Sphingolipid changes in human dermal fibroblasts overexpressing GOLPH3

Human dermal fibroblasts were infected with an adenovirus that drives GOLPH3 expression and compared with untreated cells. GOLPH3 is a Golgi oncoprotein that retains sphingolipid enzymes in the Golgi and slows their lysosomal degradation, including enzymes that extend glucosylceramide into complex glycosphingolipids. Ceramides, sphingomyelins, hexosylceramides and lactosylceramides were measured with a targeted, calibrated panel.

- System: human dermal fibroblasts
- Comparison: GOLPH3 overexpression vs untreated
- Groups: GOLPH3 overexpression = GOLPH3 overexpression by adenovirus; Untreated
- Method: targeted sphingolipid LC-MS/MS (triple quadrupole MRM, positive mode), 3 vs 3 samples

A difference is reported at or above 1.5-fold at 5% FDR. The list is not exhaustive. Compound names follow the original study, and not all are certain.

Of 43 compounds compared, 1 was higher and 7 lower in “GOLPH3 overexpression” than in “Untreated”.

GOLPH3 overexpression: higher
molecule,fold,same direction in
LacCer 18:1;O2/24:0,1.6-fold,3/3

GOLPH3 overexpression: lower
name,fold,same direction in
Cer 18:1;O2/20:0,2-fold,3/3
Cer 18:1;O2/18:0,2-fold,3/3
Cer 18:1;O2/18:1,1.9-fold,3/3
Cer 18:1;O2/20:1,1.8-fold,3/3
Cer 18:1;O2/22:1,1.8-fold,3/3
Cer 18:1;O2/16:0,1.7-fold,3/3
Cer 18:1;O2/14:0,1.6-fold,3/3

All the lipids that fall are ceramides, spanning 14:0 to 22:1 chains, while lactosylceramide 24:0 rises. This pattern fits more ceramide being converted into glycosphingolipids. The control cells were not infected with an empty or control adenovirus, so some of the change could come from viral infection itself.